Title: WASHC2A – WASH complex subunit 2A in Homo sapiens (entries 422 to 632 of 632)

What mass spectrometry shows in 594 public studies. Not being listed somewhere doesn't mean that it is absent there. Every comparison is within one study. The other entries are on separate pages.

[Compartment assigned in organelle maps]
  actin cytoskeleton, cytosol (UniProt gives early endosome membrane and cell membrane): HEK293 cells
  endoplasmic reticulum (UniProt gives early endosome membrane and cell membrane): A549 cells

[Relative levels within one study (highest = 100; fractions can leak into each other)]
  pleura cancer cell lines 100, kidney cancer cell lines 88, haematopoietic and lymphoid cancer cell lines 86, large intestine cancer cell lines 78, down to biliary tract cancer cell lines 45
  SUM185PE cells 100, BT-549 cells 86, MDA-MB-453 cells 76, MDA-MB-231 cells 73, down to HCC2157 cells 38
  hepatic stellate cells 100, Kupffer cells 92, liver sinusoidal endothelial cells 75, hepatocytes 18
  foreskin fibroblasts 100, embryoid bodies 55, embryonic stem cells 51
  foreskin fibroblasts 100, embryoid bodies 70, embryonic stem cells 55
  ACHN cells 100, A-498 cells 42, ECRF24 cells 40, Caki-1 cells 28, down to Caki-2 cells 14
  OCI-AML3 cells 100, OCI-AML5 cells 93, MV4-11 cells 88, ML-2 cells 84, down to HL-60 cells 13
  Kasumi-10 cells 100, NALM-6 cells 99, MN-60 cells 92, COG-LL-402h cells 89, down to MOLT-3 cells 29
  COR-L24 cells 100, TT cells 65, KYSE-270 cells 48, SU.86.86 cells 20
  HUVEC 100, iPSC-derived endothelial cells 66, induced pluripotent stem cells 25
  SK-N-AS cells 100, HEK293T cells 62, CAL-33 cells 55, Jurkat cells 47
  RPE1 cells 100, U2OS cells 75, HEK293T cells 73, HCT116 cells 43
  HLE cells 100, PH5CH hepatocytes 79, SNU-387 cells 76, HuH-1 cells 73, down to HepG2 cells 40
  AsPC-1 cells 100, PANC-1 cells 79, SW1990 cells 69, MIA PaCa-2 cells 44, down to HPAC cells 25
  HLE cells 100, PH5CH-LTm cells 83, PH5CM-LTb1 cells 81, PH5CH cells 78, down to HepG2 cells 40
  SK-OV-3 cells 100, JHOC-5 cells 71, CaOV3 cells 66, ES-2 cells 58, down to KURAMOCHI cells 33

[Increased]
  PTGES3 CRISPRi knockdown vs control sgRNA, in human 22Rv1 prostate cancer cells expressing CRISPRi: 1.5-fold (n=3)
  dBET6-resistant vs parental, in human A1847 ovarian cancer cells: 1.7-fold (n=4)
  SARS-CoV-2 infection (24 h) vs mock, in human Calu-3 cells: 1.3-fold (n=3)
  colorectal cancer tumor vs adjacent normal tissue, in colon tissue from colorectal cancer patients: 1.7-fold (n=45)
  conversion into adipocyte-like cells vs non-converted fibroblasts, in normal human dermal fibroblasts cultured in vitro: 1.8-fold (n=6)
  40 µM berberine vs DMSO control, in human HCT116 colon cancer cells: 2.7-fold (n=3, technical repeats)
  day 7 vs day 0 of differentiation, in human imBMEP-A immortalized bone marrow erythroid progenitor cells: 1.5-fold (n=8)
  Ngn2-induced neurons (18 days) vs hiPSCs, in human hiPSC-derived Ngn2-induced neurons vs human hiPSCs: 2.7-fold (n=2)
  day 4 vs day 0 of neuronal differentiation, in H9 human embryonic stem cells differentiating into induced neurons by NGN2 induction: 1.4-fold (n=2)
  day 6 vs day 0 of neuronal differentiation, in H9 human embryonic stem cells differentiating into induced neurons by NGN2 induction: 1.5-fold (n=2)
  day 10 vs day 0 of neuronal differentiation, in H9 human embryonic stem cells differentiating into induced neurons by NGN2 induction: 1.3-fold (n=2)
  day 12 vs day 0 of neuronal differentiation, in H9 human embryonic stem cells differentiating into induced neurons by NGN2 induction: 1.6-fold (n=2)
  iPSC-derived endothelial cells (day 21) vs undifferentiated iPSCs, in human iPSC-derived endothelial cells vs human induced pluripotent stem cells: 2.6-fold (n=3)
  apical-out suspension culture vs Matrigel culture, both in differentiation medium for 6 days, in human jejunal enteroids derived from adult stem cells: 2.7-fold (n=4)
  ATP6V1E1 knockdown vs non-targeting control, in lysosomes isolated by Lyso-IP from human K562 CRISPRi cells (total lysosomal extract): 2-fold (n=3)
  hepatocellular carcinoma tumor vs adjacent non-tumor tissue, in liver tissue from patients with hepatocellular carcinoma: 1.6-fold (n=124)
  hypoxia (1% O2) vs normoxia, in mitochondria isolated from human MCF-7 cells: 2.2-fold
  wild-type CXCR4 overexpression vs control, in human MDA-MB-231 breast cancer cells: 1.8-fold (n=3)
  JPH203 plus MK-2206 vs JPH203 alone, in human MIA PaCa-2 pancreatic cancer cells: 1.3-fold (n=3)
  M2c (M-CSF, then IL-10) vs M1 (GM-CSF, then LPS and IFN-γ), in primary human monocyte-derived macrophages differentiated in vitro from blood CD14+ monocytes: 2.7-fold (n=4)
  retinoic acid (7 days) vs vehicle, in human SH-SY5Y neuroblastoma cells: 2-fold (n=3)
  MZ1-resistant vs parental, in human SUM159 breast cancer cells: 1.6-fold (n=4)
  PMA-differentiated M0 macrophages vs undifferentiated THP-1 monocytes, in PMA-differentiated human THP-1 macrophages vs human THP-1 cells: 1.6-fold (n=3)
  prostratin vs untreated, in human U1 promonocytic cells latently infected with HIV-1: 1.3-fold (n=3)
  etoposide-resistant WERI-ETOR vs parental WERI-RB1, in human WERI-RB1 retinoblastoma cells: quantified only in WERI-ETOR (n=5)

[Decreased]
  actinomycin D + nutlin-3a vs untreated, in human A549 lung carcinoma cells (lysate): 1.7-fold (n=3)
  EBV infection (2 days) vs uninfected, in primary B cells isolated from human peripheral blood and cultured: 1.3-fold (n=3)
  EBV infection (4 days) vs uninfected, in primary B cells isolated from human peripheral blood and cultured: 1.6-fold (n=3)
  EBV infection (7 days) vs uninfected, in primary B cells isolated from human peripheral blood and cultured: 1.5-fold (n=3)
  EBV infection (14 days) vs uninfected, in primary B cells isolated from human peripheral blood and cultured: 1.5-fold (n=3)
  EBV infection (28 days) vs uninfected, in primary B cells isolated from human peripheral blood and cultured: 1.7-fold (n=3)
  ARDS vs healthy control, in sorted CD14++CD16- classical blood monocytes of adults: 2-fold (n=4)
  ancestral SARS-CoV-2 (3 days) vs not infected, in human Calu-3 lung adenocarcinoma cells: 1.3-fold (n=3)
  development group (neonates and infants) vs children and adults, in brain microvessels isolated from post-mortem human cortex: 9.2-fold (n=10)
  cortical organoids (IDMA medium) vs undifferentiated iPSCs, in 10-week cortical organoids differentiated from human induced pluripotent stem cells vs human induced pluripotent stem cells (UCLiOO017-A-1 line): quantified only in iPSC (n=3)
  rosiglitazone vs solvent control, in adipocytes differentiated in culture from stromal vascular fraction cells of human subcutaneous adipose tissue: 1.5-fold (n=7)
  LYSET knockout vs wild type, in lysosomes purified from human HEK293T cells: 2.1-fold (n=3)
  iPSC 201B7 vs parental dermal fibroblasts, in human induced pluripotent stem cells 201B7 vs human dermal fibroblasts HDF1388 in culture: 2.2-fold (n=3)
  day 60 vs day 5 of maturation, cTnC D65A mutant, in human iPSC-derived cardiomyocytes: 5.3-fold (n=3)
  day 1 vs day 0 of doxycycline-induced NGN3 differentiation, in human NGN3-inducible iPSC-derived neurons (NGN3m line) differentiated in culture: 1.7-fold (n=3)
  day 7 of differentiation vs day 0 iPSCs, in human Ff-I01 iPSCs differentiated into hepatocyte-like cells in 2D culture: 1.9-fold (n=3)
  day 9 of differentiation vs day 0 iPSCs, in human Ff-I01 iPSCs differentiated into hepatocyte-like cells in 2D culture: 1.7-fold (n=3)
  day 11 of differentiation vs day 0 iPSCs, in human Ff-I01 iPSCs differentiated into hepatocyte-like cells in 2D culture: 1.6-fold (n=3)
  day 13 of differentiation vs day 0 iPSCs, in human Ff-I01 iPSCs differentiated into hepatocyte-like cells in 2D culture: 1.5-fold (n=3)
  day 17 of differentiation vs day 0 iPSCs, in human Ff-I01 iPSCs differentiated into hepatocyte-like cells in 2D culture: 1.5-fold (n=2)
  chronic BRAF-inhibitor resistant vs parental, both DMSO-treated, in human K029A melanoma cells: 2.3-fold (n=3)
  lymphocyte-rich hepatocellular carcinoma vs adjacent normal tissue, in formalin-fixed paraffin-embedded liver tissue from patients with hepatocellular carcinoma: 2-fold (n=13)
  LNCaP prostate cancer cells vs benign RWPE-1 cells, both in MEM, in human LNCaP prostate cancer cells vs human RWPE-1 benign prostate epithelial cells: 1.7-fold (n=3)
  long-term estrogen deprivation vs parental regular medium, in human MCF7 breast cancer cells: 1.6-fold (n=3)

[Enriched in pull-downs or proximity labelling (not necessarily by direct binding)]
  FLAG-RSK3 pull-down vs empty FLAG vector pull-down, in anti-FLAG pull-downs from human 293GP cells: quantified only in FLAG-RSK3 (n=3)
  3xFLAG-AMBRA1 pull-down vs 3xFLAG alone, in anti-FLAG pull-downs from human CHLA-266 atypical teratoid rhabdoid tumor cells: 2.1-fold (n=5)
  N-terminally tagged ULK1 proximity labeling vs HA-miniTURBO-GFP, in miniTURBO proximity-labeling pull-downs from human cells stably expressing HA-miniTURBO constructs: 2.7-fold (n=3)
  C-terminally tagged ULK1 proximity labeling vs HA-miniTURBO-GFP, in miniTURBO proximity-labeling pull-downs from human cells stably expressing HA-miniTURBO constructs: 3.5-fold (n=3)
  EPOP C-terminal mutant pull-down vs GFP alone, in anti-FLAG pull-downs from human HEK293 cells stably expressing FLAG-HA-EPOP vs anti-FLAG pull-downs from human HEK293 cells stably expressing FLAG-HA-GFP: quantified only in EPOP Cterm mutant (n=4)
  DOR-APEX2 pull-down vs cytoplasmic GFP-APEX2 pull-down, both with non-targeting siRNA, in streptavidin pull-downs of APEX2-biotinylated proteins from human HEK293 Flp-In cells: 3.1-fold (n=3)
  TurboID-TMEM192 vs cytosolic TurboID-NES, both after starvation and replenishment, in streptavidin pull-downs of biotinylated proteins from human Flp-In T-REx 293 cells expressing TurboID fusions: 5.5-fold (n=3)
  miniTurbo-CSNK1G1 (30 min biotin) vs miniTurbo-V5 alone (60 min biotin), in streptavidin pull-downs from human HEK293T cells: quantified only in CK1γ1 bait (n=3)
  miniTurbo-CSNK1G3 (30 min biotin) vs miniTurbo-V5 alone (60 min biotin), in streptavidin pull-downs from human HEK293T cells: quantified only in CK1γ3 bait (n=3)
  endosome APEX2 (2xFYVE) vs cytosolic APEX2 (NES), in streptavidin pull-downs of APEX2-biotinylated proteins from human HEK293T cells: 3.2-fold (n=3)
  late endosome/lysosome APEX2 (LAMTOR1) vs cytosolic APEX2 (NES), in streptavidin pull-downs of APEX2-biotinylated proteins from human HEK293T cells: 2.8-fold (n=3)
  BioID2-LRRK2 pull-down vs BioID2 tag alone, in BioID2 streptavidin pull-downs from human HEK293T cells: 9.4-fold (n=9)
  Kv1.3-TurboID fusion pull-down vs non-TurboID control pull-down, in streptavidin pull-downs of biotinylated proteins from human Jurkat T cells: quantified only in Kv1.3-TurboID (n=3)
  IFNAR1-TurboID vs Lyn11-GFP-TurboID, no IFN-α2, in streptavidin pull-downs of biotinylated proteins from human MRC-5/hTERT lung fibroblasts expressing TurboID fusions: 6.2-fold (n=2)
  IFNAR1-TurboID vs Lyn11-GFP-TurboID, both with IFN-α2 for 20 min, in streptavidin pull-downs of biotinylated proteins from human MRC-5/hTERT lung fibroblasts expressing TurboID fusions: 6.3-fold (n=3)
  IFNAR1-TurboID vs Lyn11-GFP-TurboID, both with IFN-α2 for 60 min, in streptavidin pull-downs of biotinylated proteins from human MRC-5/hTERT lung fibroblasts expressing TurboID fusions: 8.1-fold (n=3)
  IFNAR2-TurboID vs Lyn11-GFP-TurboID, no IFN-α2, in streptavidin pull-downs of biotinylated proteins from human MRC-5/hTERT lung fibroblasts expressing TurboID fusions: 2.5-fold (n=3); this study has 2 more such comparisons

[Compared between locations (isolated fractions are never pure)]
  nucleus vs cytosol, resting cells, in Homo sapiens CD4+ T cells: 3.9-fold lower (n=3)
  membrane/organelle fraction vs cytosol, resting cells, in Homo sapiens CD4+ T cells: 1.7-fold lower (n=3)
  foreskin fibroblasts vs H9 embryonic stem cells, in Homo sapiens: 2-fold higher (n=3)
  foreskin fibroblasts vs HS980 embryonic stem cells, in Homo sapiens: 1.8-fold higher (n=3)
  HCT116 vs HCT15 cells, both with BSA vehicle, in Homo sapiens: 1.8-fold lower (n=6)
  microsomes vs cell lysate, in human HEK293T cells expressing cleavable epitope-tagged REEP5: 1.4-fold lower (n=3)
  hepatic stellate cells vs hepatocytes, in Homo sapiens: 5.3-fold higher (n=3)
  HepG2 cells vs PH5CH hepatocytes, in Homo sapiens: 1.9-fold lower (n=3)
  HUVECs vs iPSCs, in Homo sapiens: 4-fold higher (n=3)
  KURAMOCHI vs CAOV3 cells, in Homo sapiens: 2-fold lower (n=6)
  liver sinusoidal endothelial cells vs hepatocytes, in Homo sapiens: 4.1-fold higher (n=3)
  RKO cells vs iPSCs, in Homo sapiens: 2.2-fold higher (n=3)

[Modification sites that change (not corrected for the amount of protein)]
  S1008 phosphorylation (Q641Q2): 10% serum (10 min) vs untreated, in human cardiac myocytes (HCM) in culture: 1.8-fold higher (n=4)
  S1053 phosphorylation (Q641Q2): 10% serum (10 min) vs untreated, in human HaCaT cells: 13-fold higher (n=4)
  S1075 phosphorylation (Q641Q2): 10% serum (10 min) vs untreated, in human cardiac myocytes (HCM) in culture: 1.7-fold higher (n=4)
  S1075 phosphorylation (Q641Q2): semaglutide (100 nM) vs buffer with 10 mM glucose, in human pancreatic islets from an organ donor: 2.8-fold lower (n=4)
  S1087 phosphorylation (Q641Q2): vvDD-IL2 vaccinia virus infection vs mock, in human PANC-1 pancreatic carcinoma cells: 1.3-fold higher (n=4)
  S1087 and/or S1091 phosphorylation (Q641Q2): okadaic acid vs untreated, in human retinal pigment epithelial cells: 1.3-fold higher (n=3)
  S1091 phosphorylation (Q641Q2): MRTX1257 (24 h) vs DMSO, in human NCI-H358 lung cancer cells: 1.5-fold higher (n=4)
  S1091 phosphorylation (Q641Q2): vvDD-IL2 vaccinia virus infection vs mock, in human PANC-1 pancreatic carcinoma cells: 1.9-fold higher (n=4)
  S1114 phosphorylation (Q641Q2): 30 min anti-IgM stimulation vs unstimulated, both with DMSO solvent, in human BL-2 Burkitt lymphoma cells: 1.3-fold higher (n=2)
  S1114 phosphorylation (Q641Q2): CRP-XL (10 µg/ml, 5 min) vs resting, in washed blood platelets from healthy adult volunteers: 1.9-fold higher (n=5)
  S1114 phosphorylation (Q641Q2): 10% serum (10 min) vs untreated, in human cardiac myocytes (HCM) in culture: 1.6-fold higher (n=4)
  S1114 phosphorylation (Q641Q2): 10% serum (10 min) vs untreated, in human DLD-1 cells: 1.5-fold higher (n=4)
  S1114 phosphorylation (Q641Q2): MRTX1257 (24 h) vs DMSO, in human NCI-H358 lung cancer cells: 1.5-fold lower (n=4)
  S1114 phosphorylation (Q641Q2): MRTX1257 (24 h) vs DMSO, in human MIA PaCa-2 pancreatic cancer cells: 1.5-fold lower (n=4)
  S1114 phosphorylation (Q641Q2): vvDD-IL2 vaccinia virus infection vs mock, in human PANC-1 pancreatic carcinoma cells: 1.5-fold lower (n=4)
  S1114 phosphorylation (Q641Q2): 4 days vs 0 min of differentiation, in human pluripotent stem cells differentiating into cerebral organoids: 1.6-fold lower (n=4)
  S1114 phosphorylation (Q641Q2): 8 days vs 0 min of differentiation, in human pluripotent stem cells differentiating into cerebral organoids: 1.7-fold lower (n=4)
  S1114 phosphorylation (Q641Q2): trametinib (1 µM, 2 h) vs DMSO, in human WM239a melanoma cells stably expressing BRAF V600E: 2.2-fold lower (n=4)
  S1328 phosphorylation (Q641Q2): 10% serum (10 min) vs untreated, in human cardiac myocytes (HCM) in culture: 2.1-fold higher (n=4)
  S1328 phosphorylation (Q641Q2): 10% serum (10 min) vs untreated, in human DLD-1 cells: 18-fold higher (n=4)
  S1328 phosphorylation (Q641Q2): 10% serum (10 min) vs untreated, in human ML-1 cells: 15-fold higher (n=4)
  S158 phosphorylation (Q641Q2): vvDD-IL2 vaccinia virus infection vs mock, in human PANC-1 pancreatic carcinoma cells: 1.6-fold lower (n=4)
  S160 phosphorylation (Q641Q2): vvDD-IL2 vaccinia virus infection vs mock, in human PANC-1 pancreatic carcinoma cells: 1.5-fold lower (n=4)
  S250 and/or S265 phosphorylation (Q641Q2): 2 µM rosiglitazone vs solvent control, in differentiated human SGBS adipocytes at day 12: 2.5-fold higher (n=4)
  S284 phosphorylation (Q641Q2): 30 min anti-IgM stimulation vs unstimulated, both with DMSO solvent, in human BL-2 Burkitt lymphoma cells: 1.7-fold higher (n=2)
  S284 phosphorylation (Q641Q2): CRP-XL (10 µg/ml, 5 min) vs resting, in washed blood platelets from healthy adult volunteers: 2.3-fold higher (n=5)
  S284 phosphorylation (Q641Q2): 10% serum (10 min) vs untreated, in human BT-474 cells: 2.1-fold higher (n=4)
  S284 phosphorylation (Q641Q2): 10% serum (10 min) vs untreated, in human cardiac myocytes (HCM) in culture: 3.3-fold higher (n=4)
  S284 phosphorylation (Q641Q2): 10% serum (10 min) vs untreated, in human DLD-1 cells: 4.9-fold higher (n=4)
  S284 phosphorylation (Q641Q2): 10% serum (10 min) vs untreated, in human HaCaT cells: 32-fold higher (n=4)
  S284 phosphorylation (Q641Q2): vvDD-IL2 vaccinia virus infection vs mock, in human PANC-1 pancreatic carcinoma cells: 1.5-fold higher (n=4)
  S284 phosphorylation (Q641Q2): ETC-159 (56 h) vs vehicle, in orthotopic xenograft tumours of human HPAF-II pancreatic cancer cells in NSG mice: 1.7-fold higher (n=5)
  S288 phosphorylation (Q641Q2): 30 min anti-IgM stimulation vs unstimulated, both with DMSO solvent, in human BL-2 Burkitt lymphoma cells: 1.8-fold higher (n=2)
  S288 phosphorylation (Q641Q2): 10% serum (10 min) vs untreated, in human BT-474 cells: 1.9-fold higher (n=4)
  S288 phosphorylation (Q641Q2): 10% serum (10 min) vs untreated, in human cardiac myocytes (HCM) in culture: 3.4-fold higher (n=4)
  S288 phosphorylation (Q641Q2): 10% serum (10 min) vs untreated, in human DLD-1 cells: 4.7-fold higher (n=4)
  S288 phosphorylation (Q641Q2): 10% serum (10 min) vs untreated, in human HaCaT cells: 7.8-fold higher (n=4)
  S288 phosphorylation (Q641Q2): 10% serum (10 min) vs untreated, in human HepG2 cells: 1.9-fold higher (n=4)
  S288 phosphorylation (Q641Q2): vvDD-IL2 vaccinia virus infection vs mock, in human PANC-1 pancreatic carcinoma cells: 1.5-fold higher (n=4)
  S288 phosphorylation (Q641Q2): ETC-159 (56 h) vs vehicle, in orthotopic xenograft tumours of human HPAF-II pancreatic cancer cells in NSG mice: 2.1-fold higher (n=5)
  S314 phosphorylation (Q641Q2): LB-100 (4 µM, 12 h) vs untreated, in human SW-480 colorectal adenocarcinoma cells: 2.6-fold higher (n=4)
  S333 phosphorylation (Q641Q2): vvDD-IL2 vaccinia virus infection vs mock, in human PANC-1 pancreatic carcinoma cells: 1.3-fold lower (n=4)
  S333 phosphorylation (Q641Q2): 8 days vs 0 min of differentiation, in human pluripotent stem cells differentiating into cerebral organoids: 1.4-fold lower (n=4)
  S352 phosphorylation (Q641Q2): 30 min anti-IgM stimulation vs unstimulated, both with DMSO solvent, in human BL-2 Burkitt lymphoma cells: 1.9-fold higher (n=2)
  S352 phosphorylation (Q641Q2): 10% serum (10 min) vs untreated, in human cardiac myocytes (HCM) in culture: 3.1-fold higher (n=4)
  S352 phosphorylation (Q641Q2): 10% serum (10 min) vs untreated, in human DLD-1 cells: 2.1-fold higher (n=4)
  S352 phosphorylation (Q641Q2): activation for 15 min vs unstimulated, in human Jurkat T cells: 1.8-fold higher (n=3)
  S352 phosphorylation (Q641Q2): activation for 6 h vs unstimulated, in human Jurkat T cells: 1.7-fold higher (n=3)
  S352 phosphorylation (Q641Q2): activation for 18 h vs unstimulated, in human Jurkat T cells: 2.2-fold higher (n=3)
  S352 phosphorylation (Q641Q2): 10% serum (10 min) vs untreated, in human ML-1 cells: 1.7-fold higher (n=4)
  S423 phosphorylation (Q641Q2): 10% serum (10 min) vs untreated, in human cardiac myocytes (HCM) in culture: 5.9-fold higher (n=4)
  S441 phosphorylation (Q641Q2): 30 min anti-IgM stimulation vs unstimulated, both with DMSO solvent, in human BL-2 Burkitt lymphoma cells: 1.8-fold higher (n=2)
  S478 phosphorylation (Q641Q2): 30 min anti-IgM stimulation vs unstimulated, both with DMSO solvent, in human BL-2 Burkitt lymphoma cells: 1.5-fold higher (n=2)
  S478 phosphorylation (Q641Q2): SCF (8 min) vs untreated, in human skin-derived mast cells cultured from skin: quantified only in SCF 8 min (n=3)
  S478 phosphorylation (Q641Q2): trametinib (1 µM, 2 h) vs DMSO, in human WM239a melanoma cells stably expressing BRAF V600E: 8-fold lower (n=4)
  S498 phosphorylation (Q641Q2): 10% serum (10 min) vs untreated, in human cardiac myocytes (HCM) in culture: 1.6-fold higher (n=4)
  S498 phosphorylation (Q641Q2): activation for 6 h vs unstimulated, in human Jurkat T cells: 2.2-fold higher (n=3)
  S498 phosphorylation (Q641Q2): activation for 18 h vs unstimulated, in human Jurkat T cells: 2.1-fold higher (n=3)
  S498 phosphorylation (Q641Q2): copanlisib plus subasumstat (24 h) vs vehicle control (24 h), in human pancreatic ductal adenocarcinoma cells: 2-fold lower (n=3)
  S498 phosphorylation (Q641Q2): 4 days vs 0 min of differentiation, in human pluripotent stem cells differentiating into cerebral organoids: 1.4-fold lower (n=4)
  S498 phosphorylation (Q641Q2): 8 days vs 0 min of differentiation, in human pluripotent stem cells differentiating into cerebral organoids: 1.5-fold lower (n=4)
  S504 phosphorylation (Q641Q2): 10% serum (10 min) vs untreated, in human ML-1 cells: 4.1-fold higher (n=4)
  S520 phosphorylation (Q641Q2): vvDD-IL2 vaccinia virus infection vs mock, in human PANC-1 pancreatic carcinoma cells: 1.7-fold lower (n=4)
  S520 phosphorylation (Q641Q2): 8 days vs 0 min of differentiation, in human pluripotent stem cells differentiating into cerebral organoids: 2-fold lower (n=4)
  S529 phosphorylation (Q641Q2): 30 min anti-IgM stimulation vs unstimulated, both with DMSO solvent, in human BL-2 Burkitt lymphoma cells: 2.5-fold lower (n=2)
  S529 phosphorylation (Q641Q2): vvDD-IL2 vaccinia virus infection vs mock, in human PANC-1 pancreatic carcinoma cells: 1.5-fold lower (n=4)
  S529 phosphorylation (Q641Q2): 4 days vs 0 min of differentiation, in human pluripotent stem cells differentiating into cerebral organoids: 2-fold lower (n=4)
  S529 phosphorylation (Q641Q2): 8 days vs 0 min of differentiation, in human pluripotent stem cells differentiating into cerebral organoids: 2.4-fold lower (n=4)
  S539 phosphorylation (Q641Q2): CRP-XL (10 µg/ml, 5 min) vs resting, in washed blood platelets from healthy adult volunteers: 6.2-fold higher (n=5)
  S539 phosphorylation (Q641Q2): MRTX1257 (24 h) vs DMSO, in human NCI-H358 lung cancer cells: 1.4-fold higher (n=4)
  S539 phosphorylation (Q641Q2): MRTX1257 (72 h) vs DMSO, in human NCI-H358 lung cancer cells: 1.5-fold higher (n=4)
  S539 phosphorylation (Q641Q2): USP7 inhibitor (2 h) vs untreated, in human retinal pigment epithelial cells: 1.7-fold lower (n=3)
  S539 phosphorylation (Q641Q2): okadaic acid vs untreated, in human retinal pigment epithelial cells: 1.6-fold lower (n=3)
  S539 phosphorylation (Q641Q2): 2 µM rosiglitazone vs solvent control, in differentiated human SGBS adipocytes at day 12: 1.6-fold higher (n=4)
  S539 phosphorylation (Q641Q2): MRTX1257 (72 h) vs DMSO, in human SW837 colorectal cancer cells: 1.5-fold lower (n=4)
  S539 phosphorylation (Q641Q2): hypoxia and glucose deprivation vs normoxia and glucose-replete, in human T24 bladder cancer cells: 2.1-fold lower (n=3)
  S544 phosphorylation (Q641Q2): CRP-XL (10 µg/ml, 5 min) vs resting, in washed blood platelets from healthy adult volunteers: 4.6-fold higher (n=5)
  S544 phosphorylation (Q641Q2): vvDD-IL2 vaccinia virus infection vs mock, in human PANC-1 pancreatic carcinoma cells: 1.8-fold higher (n=4)
  S552 phosphorylation (Q641Q2): okadaic acid vs untreated, in human retinal pigment epithelial cells: 1.6-fold higher (n=3)
  S560 phosphorylation (Q641Q2): 30 min anti-IgM stimulation vs unstimulated, both with DMSO solvent, in human BL-2 Burkitt lymphoma cells: 2-fold higher (n=2)
  S619 phosphorylation (Q641Q2): 10 µM ALGERNON (72 h) vs untreated, in human U251 glioblastoma cells: 3-fold lower (n=4)
  S620 phosphorylation (Q641Q2): 10 µM ALGERNON (72 h) vs untreated, in human U251 glioblastoma cells: 2.8-fold lower (n=4)
  S663 phosphorylation (Q641Q2): okadaic acid vs untreated, in human retinal pigment epithelial cells: 2.3-fold higher (n=3)
  S680 phosphorylation (Q641Q2): 30 min anti-IgM stimulation vs unstimulated, both with DMSO solvent, in human BL-2 Burkitt lymphoma cells: 2.2-fold lower (n=2)
  S728 phosphorylation (Q641Q2): CRP-XL (10 µg/ml, 5 min) vs resting, in washed blood platelets from healthy adult volunteers: 1.5-fold higher (n=5)
  S728 phosphorylation (Q641Q2): activation for 18 h vs unstimulated, in human Jurkat T cells: 2.1-fold higher (n=3)
  S728 phosphorylation (Q641Q2): 4 days vs 0 min of differentiation, in human pluripotent stem cells differentiating into cerebral organoids: 1.3-fold lower (n=4)
  S728 phosphorylation (Q641Q2): 8 days vs 0 min of differentiation, in human pluripotent stem cells differentiating into cerebral organoids: 1.5-fold lower (n=4)
  S772 phosphorylation (Q641Q2): 30 min anti-IgM stimulation vs unstimulated, both with DMSO solvent, in human BL-2 Burkitt lymphoma cells: 1.5-fold lower (n=2)
  S772 phosphorylation (Q641Q2): 8 days vs 0 min of differentiation, in human pluripotent stem cells differentiating into cerebral organoids: 1.5-fold lower (n=4)
  S786 phosphorylation (Q641Q2): vvDD-IL2 vaccinia virus infection vs mock, in human PANC-1 pancreatic carcinoma cells: 1.6-fold lower (n=4)
  S787 phosphorylation (Q641Q2): 10% serum (10 min) vs untreated, in human HaCaT cells: 6.5-fold lower (n=4)
  S802 phosphorylation (Q641Q2): vvDD-IL2 vaccinia virus infection vs mock, in human PANC-1 pancreatic carcinoma cells: 1.5-fold lower (n=4)
  S802 phosphorylation (Q641Q2): copanlisib plus subasumstat (24 h) vs vehicle control (24 h), in human pancreatic ductal adenocarcinoma cells: 2.1-fold lower (n=3)
  S802 phosphorylation (Q641Q2): SCF (8 min) vs untreated, in human skin-derived mast cells cultured from skin: 3.7-fold higher (n=3)
  S836 phosphorylation (Q641Q2): 10% serum (10 min) vs untreated, in human DLD-1 cells: 30-fold higher (n=4)
  S836 phosphorylation (Q641Q2): 10% serum (10 min) vs untreated, in human ML-1 cells: 41-fold higher (n=4)
  S836 phosphorylation (Q641Q2): vvDD-IL2 vaccinia virus infection vs mock, in human PANC-1 pancreatic carcinoma cells: 3.3-fold higher (n=4)
  S909 phosphorylation (Q641Q2): USP7 inhibitor (2 h) vs untreated, in human retinal pigment epithelial cells: 1.3-fold higher (n=3)
  S909 phosphorylation (Q641Q2): USP7 inhibitor (4 h) vs untreated, in human retinal pigment epithelial cells: 1.6-fold higher (n=2)
  S909 phosphorylation (Q641Q2): differentiated adipocytes (solvent) vs preadipocytes, in differentiated human SGBS adipocytes at day 12 vs human SGBS preadipocytes: quantified only in solvent (n=4)
  S996 phosphorylation (Q641Q2): 10% serum (10 min) vs untreated, in human MIA PaCa-2 cells: 2.2-fold higher (n=4)
  T287 phosphorylation (Q641Q2): 10% serum (10 min) vs untreated, in human DLD-1 cells: 8-fold higher (n=4)
  T331 phosphorylation (Q641Q2): 10% serum (10 min) vs untreated, in human cardiac myocytes (HCM) in culture: 3.7-fold lower (n=4)
  T331 phosphorylation (Q641Q2): vvDD-IL2 vaccinia virus infection vs mock, in human PANC-1 pancreatic carcinoma cells: 1.4-fold lower (n=4)
  T331 phosphorylation (Q641Q2): SCF (8 min) vs untreated, in human skin-derived mast cells cultured from skin: 9-fold higher (n=3)
  T437 phosphorylation (Q641Q2): 30 min anti-IgM stimulation vs unstimulated, both with DMSO solvent, in human BL-2 Burkitt lymphoma cells: 2.7-fold lower (n=2)
  T437 phosphorylation (Q641Q2): 10% serum (10 min) vs untreated, in human DLD-1 cells: 4.1-fold lower (n=4)
  T437 phosphorylation (Q641Q2): 10% serum (10 min) vs untreated, in human HaCaT cells: 2.9-fold lower (n=4)
  T437 phosphorylation (Q641Q2): 8 days vs 0 min of differentiation, in human pluripotent stem cells differentiating into cerebral organoids: 2-fold lower (n=4)
  T437 phosphorylation (Q641Q2): 10 µM ALGERNON (72 h) vs untreated, in human U251 glioblastoma cells: 2.4-fold higher (n=4)
  T6 phosphorylation (Q641Q2): 10% serum (10 min) vs untreated, in human cardiac myocytes (HCM) in culture: 29-fold lower (n=4)
  T6 phosphorylation (Q641Q2): 10% serum (10 min) vs untreated, in human DLD-1 cells: 20-fold lower (n=4)
  T662 phosphorylation (Q641Q2): CRP-XL (10 µg/ml, 5 min) vs resting, in washed blood platelets from healthy adult volunteers: 2-fold higher (n=5)
  T935 phosphorylation (Q641Q2): 10% serum (10 min) vs untreated, in human cardiac myocytes (HCM) in culture: 5-fold higher (n=4)